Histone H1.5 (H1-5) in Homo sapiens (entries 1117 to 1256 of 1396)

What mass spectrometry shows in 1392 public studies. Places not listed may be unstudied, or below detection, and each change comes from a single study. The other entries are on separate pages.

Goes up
- SW620 vs SW480 cells — human SW620 colorectal adenocarcinoma cells vs human SW480 colorectal adenocarcinoma cells — 1.6-fold (n=3)
- late-onset Alzheimer's disease vs age-matched cognitively unimpaired older controls — post-mortem middle temporal lobe grey matter from human donors — 1.6-fold (n=31)
- MVA infection (12 h) vs mock-infected (12 h) — PMA-differentiated human THP-1 macrophages — 1.7-fold (n=2)
- MVA infection with cytosine arabinoside (12 h) vs mock-infected (12 h) — PMA-differentiated human THP-1 macrophages — 1.6-fold (n=2)
- M1 polarisation (IFN-γ and LPS) vs unpolarised M0 — serum-free conditioned medium from PMA-differentiated human THP-1 macrophages — 2.3-fold (n=3)
- 10 µM L41 (72 h) vs untreated — human U251 glioblastoma cells — 1.6-fold (n=3)
- DON vs untreated — human U937 promonocytic cells — 1.6-fold (n=3)
- DON plus prostratin vs untreated — human U937 promonocytic cells — 1.6-fold (n=3)
- reconditioning with whole blood vs decellularized — tissue-engineered human veins — 1.9-fold (n=15)

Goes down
- 6 Gy irradiation (48 h) vs untreated, in PBRM1 knockout cells — human 1BR3-hTERT immortalized fibroblasts — 1.6-fold (n=2)
- gemcitabine (20 nM, 24 h) vs untreated — human A375 melanoma cells — 1.6-fold (n=3)
- actinomycin D + nutlin-3a vs untreated — human A549 lung carcinoma cells (lysate) — 2.2-fold (n=3)
- MDM2 knockout vs non-targeting control, both infected with SARS-CoV-2 — human A549 lung adenocarcinoma cells expressing ACE2 and H2B-mRFP, infected with SARS-CoV-2 — 2.2-fold (n=4)
- cisplatin vs dimethylformamide vehicle — human A549 lung carcinoma cells — 1.6-fold (n=5)
- EBV infection (2 days) vs uninfected — primary B cells isolated from human peripheral blood and cultured — 1.9-fold (n=3)
- EBV infection (4 days) vs uninfected — primary B cells isolated from human peripheral blood and cultured — 4-fold (n=3)
- EBV infection (7 days) vs uninfected — primary B cells isolated from human peripheral blood and cultured — 3.3-fold (n=3)
- EBV infection (14 days) vs uninfected — primary B cells isolated from human peripheral blood and cultured — 3.1-fold (n=3)
- EBV infection (28 days) vs uninfected — primary B cells isolated from human peripheral blood and cultured — 2.5-fold (n=3)
- SARS-CoV infection vs mock, both vehicle-treated — primary normal human bronchial epithelial cells (NHBE) grown in culture — 1.6-fold (n=6)
- SARS-CoV-2 infection vs mock, both vehicle-treated — primary normal human bronchial epithelial cells (NHBE) grown in culture — 1.9-fold (n=6)
- alpha variant SARS-CoV-2 (7 days) vs not infected — human Calu-3 lung adenocarcinoma cells — 1.4-fold (n=3)
- hESC-macrophage engraftment vs no macrophages, day 3 — engineered cardiac microtissues from human embryonic stem cell-derived cardiomyocytes and fibroblasts — 1.5-fold (n=7)
- day 70 vs day 0 of differentiation — human cerebral organoids derived from stem cells — 1.3-fold (n=4)
- conversion into adipocyte-like cells vs non-converted fibroblasts — normal human dermal fibroblasts cultured in vitro — 3.1-fold (n=6)
- 14 days of differentiation (PBS) vs undifferentiated — human neural stem cells differentiated in culture for 14 days vs human neural stem cells in culture — 2.3-fold (n=3)
- 30 days of differentiation vs undifferentiated stem cells — human neocortex-derived neuroepithelial stem cell cultures — 1.7-fold (n=3)
- 60 days of differentiation vs undifferentiated stem cells — human neocortex-derived neuroepithelial stem cell cultures — 3.3-fold (n=3)
- 90 days of differentiation vs undifferentiated stem cells — human neocortex-derived neuroepithelial stem cell cultures — 6.1-fold (n=3)
- 120 days of differentiation vs undifferentiated stem cells — human neocortex-derived neuroepithelial stem cell cultures — 4.5-fold (n=2)
- rosiglitazone vs solvent control — adipocytes differentiated in culture from stromal vascular fraction cells of human subcutaneous adipose tissue — 1.5-fold (n=7)
- 3D bioreactor vs 2D plate culture, exomeres — conditioned medium of human DiFi colorectal cancer cells — 4.5-fold (n=3)
- menadione vs untreated — human DU145 prostate cancer cells — 2.2-fold (n=4)
- DAP5 shRNA knockdown vs non-targeting shRNA — human H9 embryonic stem cells grown on Matrigel after passage on mouse feeder fibroblasts — 2-fold (n=4)
- toxic epidermal necrolysis vs healthy skin — pan-cytokeratin-positive keratinocytes laser-microdissected from FFPE skin biopsies of people — 1.8-fold (n=5)
- doxycycline-induced EWSR1-FLI1 knockdown vs untreated — human EW-1 Ewing sarcoma cells with doxycycline-inducible EWSR1-FLI1 shRNA — 1.6-fold (n=3)
- ADAM12S overexpression vs ZsGreen control — human H1688 small cell lung cancer cells stably expressing ZsGreen — 1.9-fold (n=3)
- conditioned medium from UVA-irradiated NHEK vs from non-irradiated NHEK — human HaCaT keratinocyte cell line — 2.6-fold (n=7)
- gefitinib-resistant HCC827/GR vs parental HCC827 — human HCC827 lung adenocarcinoma cells — 2.9-fold (n=3)
- TGFB1 (10 ng/mL, 48 h) vs untreated — human HCCLM3 hepatocellular carcinoma cells — 1.7-fold (n=3)
- auxin-induced UPF1 depletion (18 h) vs DMSO — human HCT116 cells with auxin-inducible degron-tagged UPF1 — 1.6-fold (n=5)
- day 12 of HC3X differentiation vs day 0 undifferentiated — human induced pluripotent stem cells undergoing hepatogenic differentiation — 1.9-fold (n=4)
- day 20 of HC3X differentiation vs day 0 undifferentiated — human induced pluripotent stem cells undergoing hepatogenic differentiation — 2.2-fold (n=4)
- HNF4A DNA-binding domain deletion vs wild type, at day 9 — hepatic progenitor cells (day 9 of differentiation) derived from human embryonic stem cells — 1.8-fold (n=4)
- testosterone, follistatin and myokine cocktail combined vs untreated — human embryonic stem cell-derived skeletal muscle myotubes (GENEA016 line) differentiated in culture — 1.7-fold (n=3)
- follistatin vs untreated — human embryonic stem cell-derived skeletal muscle myotubes (GENEA016 line) differentiated in culture — 1.8-fold (n=3)
- HCMV infection (72 h) vs mock, in wild-type cells — human HFF-1 foreskin fibroblasts — 1.9-fold (n=4)
- HCMV infection (48 h) vs mock, in ZAP knockout cells — human HFF-1 foreskin fibroblasts — 1.7-fold (n=4)
- HCMV infection (72 h) vs mock, in ZAP knockout cells — human HFF-1 foreskin fibroblasts — 1.6-fold (n=4)
- LYN knockout vs wild type — secreted proteins in serum-free conditioned medium of human HS-5 bone marrow stromal cells — quantified only in LYN WT (n=3)
- ionizing radiation-induced senescence vs proliferating cells — human hTERT RPE-1 retinal pigment epithelial cells — 17-fold (n=4)
- SARS-CoV infection (24 h) vs mock — human Huh7 hepatoma cells — 5-fold (n=3)
- SARS-CoV infection (48 h) vs mock — human Huh7 hepatoma cells — 4.1-fold (n=3)
- replicative senescent vs proliferative — NP-40-insoluble fraction of human IMR90 lung fibroblasts — 2-fold (n=4)
- replicative senescent vs proliferative, both ATP-supplemented — NP-40-insoluble fraction of human IMR90 lung fibroblasts — 1.9-fold (n=4)
- replicative senescent vs proliferative — total lysate of human IMR90 lung fibroblasts — 1.8-fold (n=4)
- Inflachromene (5 days) vs untreated — proliferative early-passage human IMR90 lung fibroblasts — 2.3-fold (n=3)
- serum starvation (0.01% FBS, 1 day) vs complete medium — proliferative early-passage human IMR90 lung fibroblasts — 1.9-fold (n=3)
- replicative senescence vs proliferative cells — human IMR90 lung fibroblasts — 2-fold (n=4)
- induced hepatocytes vs iPSCs, both control — induced hepatocytes differentiated from human iPSCs in culture vs human induced pluripotent stem cells — 1.7-fold (n=5)
- day 1 vs day 0 of neuronal differentiation — H9 human embryonic stem cells differentiating into induced neurons by NGN2 induction — 2-fold (n=2)
- day 2 vs day 0 of neuronal differentiation — H9 human embryonic stem cells differentiating into induced neurons by NGN2 induction — 1.5-fold (n=2)
- day 4 vs day 0 of neuronal differentiation — H9 human embryonic stem cells differentiating into induced neurons by NGN2 induction — 1.4-fold (n=2)
- day 8 vs day 0 of neuronal differentiation — H9 human embryonic stem cells differentiating into induced neurons by NGN2 induction — 1.7-fold (n=2)
- day 10 vs day 0 of neuronal differentiation — H9 human embryonic stem cells differentiating into induced neurons by NGN2 induction — 1.4-fold (n=2)
- 9 days of differentiation vs undifferentiated iPSCs — human iPSC-derived NGN2-induced glial-free excitatory neurons (igNeurons) differentiated from iPSCs — 4.2-fold (n=3)
- day 40 neurons vs undifferentiated iPSCs — human iPSC-derived NGN2-induced glial-free excitatory neurons (igNeurons) differentiated from iPSCs — 6.6-fold (n=3)
- ML792 (400 nM, 48 h) vs DMSO vehicle — human ChiPS4 induced pluripotent stem cells — 2-fold (n=4)
- day 60 vs day 5 of maturation, wild type — human iPSC-derived cardiomyocytes — 4.6-fold (n=3)
- day 60 vs day 5 of maturation, cTnC D65A mutant — human iPSC-derived cardiomyocytes — 5.1-fold (n=3)
- iPSC-derived endothelial cells (day 21) vs undifferentiated iPSCs — human iPSC-derived endothelial cells vs human induced pluripotent stem cells — 7-fold (n=3)
- day 17 of differentiation vs day 0 — human induced pluripotent stem cells differentiated into keratinocytes in culture — 1.5-fold (n=5)
- day 21 of differentiation vs day 0 iPSCs — human Ff-I01 iPSCs differentiated into hepatocyte-like cells in 2D culture — 1.6-fold (n=3)
- RNF19B activation vs non-targeting control, both after CTL019 CAR-T cells — human JeKo-1 mantle cell lymphoma cells with CRISPR activation — 1.9-fold (n=3)
- ATP6V1E1 knockdown vs non-targeting control — lysosomes isolated by Lyso-IP from human K562 CRISPRi cells (total lysosomal extract) — 3.5-fold (n=3)
- imatinib-resistant ImR vs parental K562, both drug-free — human K562 chronic myeloid leukemia cells and their imatinib-resistant derivative ImR — 2.3-fold (n=4)
- differentiation day 3 (72 h) vs proliferating myoblasts (day -1) — immortalized human KM155C25 skeletal muscle satellite cells — 1.5-fold (n=3)
- differentiation day 4 (96 h) vs proliferating myoblasts (day -1) — immortalized human KM155C25 skeletal muscle satellite cells — 1.7-fold (n=3)
- apalutamide-resistant vs parental — human LNCaP prostate cancer cells grown as 3D organoids in matrix — 3.1-fold (n=4)
- LNCaP prostate cancer cells vs benign RWPE-1 cells, both in MEM — human LNCaP prostate cancer cells vs human RWPE-1 benign prostate epithelial cells — 2.2-fold (n=3)
- 10 nM R1881 vs ethanol vehicle — human LNCaP cells grown in charcoal-stripped serum medium — 1.9-fold (n=3)
- M1 macrophages vs monocytes — monocyte-derived myeloid cells from healthy human blood donors vs monocytes from healthy human blood donors — 4.4-fold (n=3)
- M2 macrophages vs monocytes — monocyte-derived myeloid cells from healthy human blood donors vs monocytes from healthy human blood donors — 5-fold (n=3)
- TGF-β1 (10 days) vs untreated — human MCF10A cells — 1.4-fold (n=2)
- FGF2 (24 h) vs control — human MCF-7 breast cancer cells — 2.5-fold (n=3)
- formalin-fixed paraffin-embedded vs fresh frozen preservation — WHO grade I meningioma tumour tissue from patients — 3.4-fold (n=8)
- doxycycline-induced EWSR1-FLI1 knockdown vs untreated — human MHH-ES-1 Ewing sarcoma cells with doxycycline-inducible EWSR1-FLI1 shRNA — 1.8-fold (n=3)
- P3H1 siRNA vs control siRNA — human MIA PaCa-2 pancreatic cancer cells — 2.2-fold (n=3)
- IGF1 supplementation vs none, day 5 of differentiation — primary human myotubes differentiated in culture from skeletal muscle myoblasts in serum-free medium — 1.7-fold (n=4)
- IGF1 supplementation vs none, day 7 of differentiation — primary human myotubes differentiated in culture from skeletal muscle myoblasts in serum-free medium — 3-fold (n=4)
- IGF1 supplementation vs none, day 8 of differentiation — primary human myotubes differentiated in culture from skeletal muscle myoblasts in serum-free medium — 2.4-fold (n=4)
- IGF1 supplementation vs none, day 9 of differentiation — primary human myotubes differentiated in culture from skeletal muscle myoblasts in serum-free medium — 2.6-fold (n=4); this study has 2 more such comparisons
- day 21 neural stem cells vs day 0 iPSCs — 3D neural stem cell spheroids derived from human SBAD2 iPSCs by neural induction vs human SBAD2 induced pluripotent stem cells — 2.8-fold (n=5)
- RMC-7977 (168 h) vs DMSO — human PANC-1 pancreatic cancer cells — 2.4-fold (n=3)
- 5 uM brequinar (24 h) vs DMSO — human PaTu-8902 pancreatic cancer cells — 1.9-fold (n=3)
- 500 nM brequinar (7 days) vs DMSO — human PaTu-8902 pancreatic cancer cells — 2.2-fold (n=3)
- 5 uM brequinar (7 days) vs DMSO — human PaTu-8902 pancreatic cancer cells — 2.5-fold (n=3)
- STAU1 knockdown vs control — human RD embryonal rhabdomyosarcoma cells — 330-fold (n=3)
- doxycycline-induced EWSR1-FLI1 knockdown vs untreated — human RD-ES Ewing sarcoma cells with doxycycline-inducible EWSR1-FLI1 shRNA — 1.5-fold (n=3)
- day 18 vs day 0 of neuronal induction, 2D culture — human ReNcell neural stem cells differentiated into neurons — 1.9-fold (n=2)
- day 18 vs day 0 of neuronal induction, 3D culture — human ReNcell neural stem cells differentiated into neurons — 3.9-fold (n=2)
- palbociclib 6 days vs 2 days — human RPE1 cells arrested in G1 with palbociclib — 1.8-fold (n=3)
- palbociclib alone (enlarged) vs palbociclib plus Torin1 for 6 days — human RPE1 cells arrested in G1 with palbociclib — 3.4-fold (n=3)
- enlarged cells vs contact-inhibited cells, both in palbociclib for 6 days — human RPE1 cells arrested in G1 with palbociclib — 2.6-fold (n=3)
- FLCN knockout vs FLCN wild-type — human RPTEC/TERT1 renal proximal tubular epithelial cells — 1.6-fold (n=3)
- 10 µM TBBPS vs DMSO (4 days) — in vitro differentiated human SGBS adipocytes — 1.8-fold (n=4)
- 10 µM TCBPS vs DMSO (4 days) — in vitro differentiated human SGBS adipocytes — 1.7-fold (n=4)
- FT671 vs DMSO, undifferentiated — human SH-SY5Y neuroblastoma cells — 1.8-fold (n=3)
- retinoic acid in 10% FBS for 6 days vs undifferentiated — human SH-SY5Y neuroblastoma cells — 2.1-fold (n=3)
- retinoic acid then retinoic acid plus TPA in 10% FBS for 6 days vs undifferentiated — human SH-SY5Y neuroblastoma cells — 2.6-fold (n=3)
- retinoic acid in 3% FBS for 6 days vs undifferentiated — human SH-SY5Y neuroblastoma cells — 1.8-fold (n=3)
- retinoic acid then retinoic acid plus TPA in 3% FBS for 6 days vs undifferentiated — human SH-SY5Y neuroblastoma cells — 2-fold (n=3)
- differentiation for 10 days vs undifferentiated, wild type — human SH-SY5Y neuroblastoma cells — 3.4-fold (n=3)
- abrocitinib 4 weeks vs before treatment, lesional skin — skin tape strips from adults with moderate-to-severe atopic dermatitis, abrocitinib arm — 2.2-fold (n=11)
- PIK3R2 siRNA vs nonspecific siRNA — human SKOV3 ovarian cancer cells — 1.5-fold (n=3)
- Pladienolide B (1.5 nM, 48 h) vs untreated — human SW620 colorectal adenocarcinoma cells — 2.3-fold (n=3)
- LPS (100 ng/ml, 24 h) vs untreated — human THP-1 monocytic cells — 1.8-fold (n=3)
- PMA (24 h) vs untreated — human wild-type THP-1 cells — 1.7-fold (n=4)
- temozolomide for 6 days vs untreated — human U251 glioblastoma cells under continuous temozolomide treatment — 1.7-fold (n=5)
- U266 EVs vs MM.1s EVs — extracellular vesicles from human U266 multiple myeloma cells vs extracellular vesicles from human MM.1s multiple myeloma cells — 11-fold (n=3)
- TNF plus Smac mimetic plus IDN-6556 (3 h) vs untreated — culture supernatant of human U937 cells — 2.6-fold (n=4)
- IDN-6556 added to TNF plus Smac mimetic (3 h) — culture supernatant of human U937 cells — 5.5-fold (n=4)
- TNF plus Smac mimetic plus IDN-6556 (7 h) vs untreated — culture supernatant of human U937 cells — 3.8-fold (n=4)
- IDN-6556 added to TNF plus Smac mimetic (7 h) — culture supernatant of human U937 cells — 7-fold (n=4)
- osteoblastic vs osteolytic prostate cancer bone metastasis — decalcified lumbar vertebral cancellous bone from human cadavers — 2.5-fold (n=14)
- aging vs control — human WI-38 fibroblast cells — 21-fold
- miR-141 overexpression vs scrambled control — human WPMY-1 prostate stromal cells — 2-fold (n=3)

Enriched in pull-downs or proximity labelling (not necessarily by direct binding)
- HA-ATL3 pull-down vs HA tag alone, mock-infected — anti-HA pull-downs from human A549 cells constitutively expressing HA-tagged proteins — quantified only in ATL3 mock (n=4)
- extracellular vesicles vs conditioned medium — extracellular vesicles from primary human adipose-derived stem/stromal cells cultured in serum-free medium vs conditioned medium of primary human adipose-derived stem/stromal cells cultured in serum-free medium — 4-fold (n=3)
- nanoparticle set A enrichment vs no nanoparticles — human cerebrospinal fluid peptides in the flow-through of mixed-mode anion exchange glycopeptide enrichment — 6.9-fold (n=2)
- RPS3 pull-down vs control pull-down — pull-downs from cultured human cells — quantified only in RPS3 (n=3)
- RPS3 pull-down vs control pull-down, both with PR20 treatment — pull-downs from cultured human cells — quantified only in RPS3 + PR20 (n=3)
- 10 µM EdU vs no EdU — EdU-labelled chromatin pull-downs from human cultured cells — 4.5-fold (n=3)
- 1 µM EdU vs no EdU — EdU-labelled chromatin pull-downs from human cultured cells — 5.7-fold (n=3)
- modified AMANZI A RNA pull-down vs sense control RNA pull-down — RNA pull-downs from nuclear extract of human cultured cells — 2.5-fold (n=3)
- unmodified AMANZI A RNA pull-down vs sense control RNA pull-down — RNA pull-downs from nuclear extract of human cultured cells — 2.8-fold (n=3)
- GFP-TAF2-IDR pull-down vs control pull-down — anti-GFP pull-downs from human cultured cells — 5-fold (n=4)
- HNRNPU pull-down vs rabbit IgG control — neural cells differentiated for 28 days from human induced pluripotent stem cell-derived neuroepithelial stem cells — quantified only in Day 28 HNRNPU IP (n=2)
- guanidine-extracted ECM-enriched fraction vs tissue lysis buffer soluble fraction — engineered vascular tissues (fibrin-based 3D hydrogels) from primary human aortic smooth muscle cells, deglycosylated — 6.9-fold (n=7)
- ARID1A antibody pull-down vs IgG control — anti-ARID1A co-immunoprecipitations from human HBLAK urothelial cells — 14-fold (n=3)